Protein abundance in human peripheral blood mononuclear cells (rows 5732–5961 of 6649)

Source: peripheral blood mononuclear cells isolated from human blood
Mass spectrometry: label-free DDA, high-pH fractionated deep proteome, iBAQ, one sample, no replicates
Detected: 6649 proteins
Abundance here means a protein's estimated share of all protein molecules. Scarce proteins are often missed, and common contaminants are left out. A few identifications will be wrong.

5732. MEF2C/MEF2A (Myocyte-specific enhancer factor 2C) | 1.2 ppm
5733. AKAP11 (A-kinase anchor protein 11) | 1.2 ppm
5734. SELENON (Selenoprotein N) | 1.2 ppm
5735. RAB9B (Ras-related protein Rab-9B) | 1.2 ppm
5736. SLC29A1 (Equilibrative nucleoside transporter 1) | 1.2 ppm
5737. GALNT7 (N-acetylgalactosaminyltransferase 7) | 1.2 ppm
5738. RB1CC1 (RB1-inducible coiled-coil protein 1) | 1.2 ppm
5739. EEF2K (Eukaryotic elongation factor 2 kinase) | 1.2 ppm
5740. TADA3 (Transcriptional adapter 3) | 1.2 ppm
5741. ZBTB11 (Zinc finger and BTB domain-containing protein 11) | 1.2 ppm
5742. FBXL18 (F-box/LRR-repeat protein 18) | 1.2 ppm
5743. STARD7 (StAR-related lipid transfer protein 7, mitochondrial) | 1.2 ppm
5744. GPR68 (G-protein coupled receptor 68) | 1.2 ppm
5745. MED17 (Mediator of RNA polymerase II transcription subunit 17) | 1.2 ppm
5746. NCAPH (Condensin complex subunit 2) | 1.2 ppm
5747. NFX1 (Transcriptional repressor NF-X1) | 1.2 ppm
5748. LIG4 (DNA ligase 4) | 1.2 ppm
5749. SULF2 (Extracellular sulfatase Sulf-2) | 1.2 ppm
5750. MSL3 (MSL complex subunit 3) | 1.2 ppm
5751. NDEL1 (Nuclear distribution protein nudE-like 1) | 1.2 ppm
5752. CPQ (Carboxypeptidase Q) | 1.2 ppm
5753. SYVN1 (E3 ubiquitin-protein ligase synoviolin) | 1.2 ppm
5754. PMM1 (Phosphomannomutase 1) | 1.2 ppm
5755. ZER1 (Protein zer-1 homolog) | 1.2 ppm
5756. ABHD4 ((Lyso)-N-acylphosphatidylethanolamine lipase) | 1.2 ppm
5757. POC1B (POC1 centriolar protein homolog B) | 1.2 ppm
5758. WDR75 (WD repeat-containing protein 75) | 1.2 ppm
5759. PARG (Poly(ADP-ribose) glycohydrolase) | 1.2 ppm
5760. ITPR3 (Inositol 1,4,5-trisphosphate-gated calcium channel ITPR3) | 1.2 ppm
5761. ECT2L (Epithelial cell-transforming sequence 2 oncogene-like) | 1.2 ppm
5762. STRADA (STE20-related kinase adapter protein alpha) | 1.2 ppm
5763. PCMTD1 (Protein-L-isoaspartate O-methyltransferase domain-containing protein 1) | 1.2 ppm
5764. ERF (ETS domain-containing transcription factor ERF) | 1.2 ppm
5765. HELZ (Probable helicase with zinc finger domain) | 1.2 ppm
5766. R3HCC1 (R3H and coiled-coil domain-containing protein 1) | 1.2 ppm
5767. INTS7 (Integrator complex subunit 7) | 1.2 ppm
5768. HECTD4 (Probable E3 ubiquitin-protein ligase HECTD4) | 1.2 ppm
5769. AP4B1 (AP-4 complex subunit beta-1) | 1.2 ppm
5770. PACC1 (Proton-activated chloride channel) | 1.2 ppm
5771. NVL (Nuclear valosin-containing protein-like) | 1.2 ppm
5772. DVL2 (Segment polarity protein dishevelled homolog DVL-2) | 1.2 ppm
5773. PIK3C2A (Phosphatidylinositol 4-phosphate 3-kinase C2 domain-containing subunit alpha) | 1.2 ppm
5774. FAR1 (Fatty acyl-CoA reductase 1) | 1.2 ppm
5775. RIF1 (Telomere-associated protein RIF1) | 1.2 ppm
5776. ZBTB14 (Zinc finger and BTB domain-containing protein 14) | 1.2 ppm
5777. NAA38 (N-alpha-acetyltransferase 38, NatC auxiliary subunit) | 1.2 ppm
5778. CHPF2 (Chondroitin sulfate glucuronyltransferase) | 1.2 ppm
5779. ITGB1BP2 (Integrin beta-1-binding protein 2) | 1.2 ppm
5780. NIN (Ninein) | 1.2 ppm
5781. LRRC8A (Volume-regulated anion channel subunit LRRC8A) | 1.2 ppm
5782. KLC2 (Kinesin light chain 2) | 1.2 ppm
5783. EPPK1 (Epiplakin) | 1.2 ppm
5784. WWP2 (NEDD4-like E3 ubiquitin-protein ligase WWP2) | 1.2 ppm
5785. PAGR1 (PAXIP1-associated glutamate-rich protein 1) | 1.2 ppm
5786. TMEM68 (DGAT1/2-independent enzyme synthesizing storage lipids) | 1.2 ppm
5787. NCOR2 (Nuclear receptor corepressor 2) | 1.2 ppm
5788. TRMT61B (tRNA (adenine(58)-N(1))-methyltransferase, mitochondrial) | 1.2 ppm
5789. FBXL8 (F-box/LRR-repeat protein 8) | 1.2 ppm
5790. RNF14 (E3 ubiquitin-protein ligase RNF14) | 1.2 ppm
5791. RALGAPA1 (Ral GTPase-activating protein subunit alpha-1) | 1.2 ppm
5792. PAN2 (PAN2-PAN3 deadenylation complex catalytic subunit PAN2) | 1.2 ppm
5793. D2HGDH (D-2-hydroxyglutarate dehydrogenase, mitochondrial) | 1.2 ppm
5794. ZNF655 (Zinc finger protein 655) | 1.2 ppm
5795. SPECC1L (Cytospin-A) | 1.2 ppm
5796. MYEF2 (Myelin expression factor 2) | 1.2 ppm
5797. KAT5 (Histone acetyltransferase KAT5) | 1.1 ppm
5798. SSH1 (Protein phosphatase Slingshot homolog 1) | 1.1 ppm
5799. ELL (RNA polymerase II elongation factor ELL) | 1.1 ppm
5800. KLKB1 (Plasma kallikrein) | 1.1 ppm
5801. LOC728743 (C2H2-type domain-containing protein) | 1.1 ppm
5802. KLHL22 (Kelch-like protein 22) | 1.1 ppm
5803. GBA2 (Non-lysosomal glucosylceramidase) | 1.1 ppm
5804. NDUFAF6 (NADH dehydrogenase (ubiquinone) complex I, assembly factor 6) | 1.1 ppm
5805. GCH1 (GTP cyclohydrolase 1) | 1.1 ppm
5806. FAM118A (Protein FAM118A) | 1.1 ppm
5807. PHAF1 (Phagosome assembly factor 1) | 1.1 ppm
5808. AKT3 (RAC-gamma serine/threonine-protein kinase) | 1.1 ppm
5809. MTMR10 (Myotubularin-related protein 10) | 1.1 ppm
5810. CACUL1 (CDK2-associated and cullin domain-containing protein 1) | 1.1 ppm
5811. ABCC3 (ATP-binding cassette sub-family C member 3) | 1.1 ppm
5812. ATF7 (Cyclic AMP-dependent transcription factor ATF-7) | 1.1 ppm
5813. TMEM106B (Transmembrane protein 106B) | 1.1 ppm
5814. AK5 (Adenylate kinase isoenzyme 5) | 1.1 ppm
5815. MICAL3 ([F-actin]-monooxygenase MICAL3) | 1.1 ppm
5816. ASCC1 (Activating signal cointegrator 1 complex subunit 1) | 1.1 ppm
5817. CASC3 (Protein CASC3) | 1.1 ppm
5818. ADCY7 (Adenylate cyclase type 7) | 1.1 ppm
5819. TELO2 (Telomere length regulation protein TEL2 homolog) | 1.1 ppm
5820. BTBD2 (BTB/POZ domain-containing protein 2) | 1.1 ppm
5821. HYCC2 (Hyccin 2) | 1.1 ppm
5822. NDST1 (Bifunctional heparan sulfate N-deacetylase/N-sulfotransferase 1) | 1.1 ppm
5823. HDAC5 (Histone deacetylase 5) | 1.1 ppm
5824. PAFAH2 (Platelet-activating factor acetylhydrolase 2, cytoplasmic) | 1.1 ppm
5825. SETDB1 (Histone-lysine N-methyltransferase SETDB1) | 1.1 ppm
5826. DDX59 (Probable ATP-dependent RNA helicase DDX59) | 1.1 ppm
5827. PALM2AKAP2 (PALM2-AKAP2 fusion protein) | 1.1 ppm
5828. UAP1 (UDP-N-acetylhexosamine pyrophosphorylase) | 1.1 ppm
5829. UBXN2B (UBX domain-containing protein 2B) | 1.1 ppm
5830. PUM1 (Pumilio homolog 1) | 1.1 ppm
5831. TXNL4B (Thioredoxin-like protein 4B) | 1.1 ppm
5832. RP9 (Retinitis pigmentosa 9 protein) | 1.1 ppm
5833. MGAT5 (Alpha-1,6-mannosylglycoprotein 6-beta-N-acetylglucosaminyltransferase A) | 1.1 ppm
5834. NAPB (Beta-soluble NSF attachment protein) | 1.1 ppm
5835. MLLT6 (Protein AF-17) | 1.1 ppm
5836. CAMSAP1 (Calmodulin-regulated spectrin-associated protein 1) | 1.1 ppm
5837. BICRA (BRD4-interacting chromatin-remodeling complex-associated protein) | 1.1 ppm
5838. ANKRD10 (Ankyrin repeat domain-containing protein 10) | 1.1 ppm
5839. DMXL1 (DmX-like protein 1) | 1.1 ppm
5840. CHEK2 (Serine/threonine-protein kinase Chk2) | 1.1 ppm
5841. FAM98A (Protein FAM98A) | 1.1 ppm
5842. UCKL1 (Uridine-cytidine kinase-like 1) | 1.1 ppm
5843. SUN1 (SUN domain-containing protein 1) | 1.1 ppm
5844. LPL (Lipoprotein lipase) | 1.1 ppm
5845. CEP78 (Centrosomal protein of 78 kDa) | 1.1 ppm
5846. SCML4 (Sex comb on midleg-like protein 4) | 1.1 ppm
5847. DCP1B (mRNA-decapping enzyme 1B) | 1.1 ppm
5848. MAPK7 (Mitogen-activated protein kinase 7) | 1.1 ppm
5849. PHF14 (PHD finger protein 14) | 1.1 ppm
5850. ABCB1 (ATP-dependent translocase ABCB1) | 1.1 ppm
5851. CCPG1 (Cell cycle progression protein 1) | 1.1 ppm
5852. SRCAP (Helicase SRCAP) | 1.1 ppm
5853. CD163 (Scavenger receptor cysteine-rich type 1 protein M130) | 1.1 ppm
5854. TSC1 (Hamartin) | 1.1 ppm
5855. MASP1 (Mannan-binding lectin serine protease 1) | 1.1 ppm
5856. PHF20L1 (PHD finger protein 20-like protein 1) | 1.1 ppm
5857. DLG3 (Disks large homolog 3) | 1.1 ppm
5858. EPSTI1 (Epithelial-stromal interaction protein 1) | 1.1 ppm
5859. ZFYVE16 (Zinc finger FYVE domain-containing protein 16) | 1.1 ppm
5860. ESRRA (Steroid hormone receptor ERR1) | 1.1 ppm
5861. KBTBD4 (Kelch repeat and BTB domain-containing protein 4) | 1.1 ppm
5862. PIK3R5 (Phosphoinositide 3-kinase regulatory subunit 5) | 1.1 ppm
5863. ING3 (Inhibitor of growth protein 3) | 1.1 ppm
5864. FAM111A (Serine protease FAM111A) | 1.1 ppm
5865. DVL3 (Segment polarity protein dishevelled homolog DVL-3) | 1.1 ppm
5866. KBTBD2 (Kelch repeat and BTB domain-containing protein 2) | 1.1 ppm
5867. GTF3C4 (General transcription factor 3C polypeptide 4) | 1.1 ppm
5868. FEZ2 (Fasciculation and elongation protein zeta-2) | 1.1 ppm
5869. HAUS1 (HAUS augmin-like complex subunit 1) | 1.1 ppm
5870. RAB3IP (Rab-3A-interacting protein) | 1 ppm
5871. ROGDI (Protein rogdi homolog) | 1 ppm
5872. TNK2 (Activated CDC42 kinase 1) | 1 ppm
5873. RARS2 (Probable arginine--tRNA ligase, mitochondrial) | 1 ppm
5874. POLR3A (DNA-directed RNA polymerase III subunit RPC1) | 1 ppm
5875. SHROOM4 (Protein Shroom4) | 1 ppm
5876. MYO1E (Unconventional myosin-Ie) | 1 ppm
5877. KLHL36 (Kelch-like protein 36) | 1 ppm
5878. GEMIN4 (Gem-associated protein 4) | 1 ppm
5879. SLC25A35 (Solute carrier family 25 member 35) | 1 ppm
5880. LILRB3 (Leukocyte immunoglobulin-like receptor subfamily B member 3) | 1 ppm
5881. MED14 (Mediator of RNA polymerase II transcription subunit 14) | 1 ppm
5882. SIN3B (Paired amphipathic helix protein Sin3b) | 1 ppm
5883. SIPA1L1 (Signal-induced proliferation-associated 1-like protein 1) | 1 ppm
5884. SLAMF7 (SLAM family member 7) | 1 ppm
5885. MANEA (Glycoprotein endo-alpha-1,2-mannosidase) | 1 ppm
5886. IMP4 (U3 small nucleolar ribonucleoprotein protein IMP4) | 1 ppm
5887. CEP152 (Centrosomal protein of 152 kDa) | 1 ppm
5888. ZSWIM8 (Zinc finger SWIM domain-containing protein 8) | 1 ppm
5889. FEM1B (Protein fem-1 homolog B) | 1 ppm
5890. STK32C (Serine/threonine-protein kinase 32C) | 1 ppm
5891. GALNT12 (Polypeptide N-acetylgalactosaminyltransferase 12) | 1 ppm
5892. KEAP1 (Kelch-like ECH-associated protein 1) | 1 ppm
5893. FKBPL (FK506-binding protein-like) | 1 ppm
5894. KIF3B (Kinesin-like protein KIF3B) | 1 ppm
5895. DENND1A (DENN domain-containing protein 1A) | 1 ppm
5896. GTPBP8 (GTP-binding protein 8) | 1 ppm
5897. HGD (Homogentisate 1,2-dioxygenase) | 1 ppm
5898. QRSL1 (Glutamyl-tRNA(Gln) amidotransferase subunit A, mitochondrial) | 1 ppm
5899. TRAF7 (E3 ubiquitin-protein ligase TRAF7) | 1 ppm
5900. ILRUN (Protein ILRUN) | 1 ppm
5901. TNFAIP3 (Tumor necrosis factor alpha-induced protein 3) | 1 ppm
5902. NSUN6 (tRNA (cytosine(72)-C(5))-methyltransferase NSUN6) | 1 ppm
5903. CIR1 (Corepressor interacting with RBPJ 1) | 1 ppm
5904. TAGAP (T-cell activation Rho GTPase-activating protein) | 1 ppm
5905. P2RX4 (P2X purinoceptor 4) | 1 ppm
5906. CCDC186 (Coiled-coil domain-containing protein 186) | 1 ppm
5907. GAB1 (GRB2-associated-binding protein 1) | 1 ppm
5908. ALKBH3 (Alpha-ketoglutarate-dependent dioxygenase alkB homolog 3) | 1 ppm
5909. OSBPL5 (Oxysterol-binding protein-related protein 5) | 1 ppm
5910. SNX29 (Sorting nexin-29) | 1 ppm
5911. IKBKE (Inhibitor of nuclear factor kappa-B kinase subunit epsilon) | 1 ppm
5912. GNPTAB (N-acetylglucosamine-1-phosphotransferase subunits alpha/beta) | 1 ppm
5913. DHPS (Deoxyhypusine synthase) | 1 ppm
5914. SHKBP1 (SH3KBP1-binding protein 1) | 0.99 ppm
5915. TDRD3 (Tudor domain-containing protein 3) | 0.99 ppm
5916. SERGEF (Secretion-regulating guanine nucleotide exchange factor) | 0.99 ppm
5917. SLC22A23 (Solute carrier family 22 member 23) | 0.99 ppm
5918. HIRA (Protein HIRA) | 0.99 ppm
5919. PLA2G15 (Lysosomal phospholipase A and acyltransferase) | 0.99 ppm
5920. HERC3 (Probable E3 ubiquitin-protein ligase HERC3) | 0.99 ppm
5921. FHIP2B (FHF complex subunit HOOK-interacting protein 2B) | 0.98 ppm
5922. ST7 (Suppressor of tumorigenicity 7 protein) | 0.98 ppm
5923. HPS3 (BLOC-2 complex member HPS3) | 0.98 ppm
5924. SEPSECS (O-phosphoseryl-tRNA(Sec) selenium transferase) | 0.98 ppm
5925. USP16 (Ubiquitin carboxyl-terminal hydrolase 16) | 0.98 ppm
5926. EOGT (EGF domain-specific O-linked N-acetylglucosamine transferase) | 0.98 ppm
5927. MOV10 (Helicase MOV-10) | 0.98 ppm
5928. DAPK3 (Death-associated protein kinase 3) | 0.98 ppm
5929. IRF4 (Interferon regulatory factor 4) | 0.98 ppm
5930. SLCO4C1 (Solute carrier organic anion transporter family member 4C1) | 0.98 ppm
5931. SENP3 (Sentrin-specific protease 3) | 0.97 ppm
5932. MAPRE3 (Microtubule-associated protein RP/EB family member 3) | 0.97 ppm
5933. TRIM3 (Tripartite motif-containing protein 3) | 0.97 ppm
5934. TPCN1 (Two pore channel protein 1) | 0.97 ppm
5935. PKN2 (Serine/threonine-protein kinase N2) | 0.97 ppm
5936. PYGO2 (Pygopus homolog 2) | 0.97 ppm
5937. ECSIT (Evolutionarily conserved signaling intermediate in Toll pathway, mitochondrial) | 0.96 ppm
5938. MIB1 (E3 ubiquitin-protein ligase MIB1) | 0.96 ppm
5939. FCHO2 (F-BAR domain only protein 2) | 0.96 ppm
5940. FNDC3B (Fibronectin type III domain-containing protein 3B) | 0.95 ppm
5941. EP300 (Histone acetyltransferase p300) | 0.95 ppm
5942. MKI67 (Proliferation marker protein Ki-67) | 0.95 ppm
5943. MAST3 (Microtubule-associated serine/threonine-protein kinase 3) | 0.94 ppm
5944. ATG2B (Autophagy-related protein 2 homolog B) | 0.94 ppm
5945. SRXN1 (Sulfiredoxin-1) | 0.94 ppm
5946. CLMN (Calmin) | 0.94 ppm
5947. KIFAP3 (Kinesin-associated protein 3) | 0.94 ppm
5948. BSCL2 (Seipin) | 0.94 ppm
5949. HACE1 (E3 ubiquitin-protein ligase HACE1) | 0.94 ppm
5950. TMEM102 (Transmembrane protein 102) | 0.94 ppm
5951. DHX40 (Probable ATP-dependent RNA helicase DHX40) | 0.94 ppm
5952. EPX (Eosinophil peroxidase) | 0.93 ppm
5953. BLTP3B (Bridge-like lipid transfer protein family member 3B) | 0.93 ppm
5954. MYL4 (Myosin light chain 4) | 0.93 ppm
5955. PRORP (Mitochondrial ribonuclease P catalytic subunit) | 0.93 ppm
5956. AFG2B (ATPase family gene 2 protein homolog B) | 0.93 ppm
5957. PTPN4 (Tyrosine-protein phosphatase non-receptor type 4) | 0.93 ppm
5958. TENT2 (Poly(A) RNA polymerase GLD2) | 0.93 ppm
5959. ZNF318 (Zinc finger protein 318) | 0.93 ppm
5960. RAB3A (Ras-related protein Rab-3A) | 0.93 ppm
5961. SEMA4B (Semaphorin-4B) | 0.92 ppm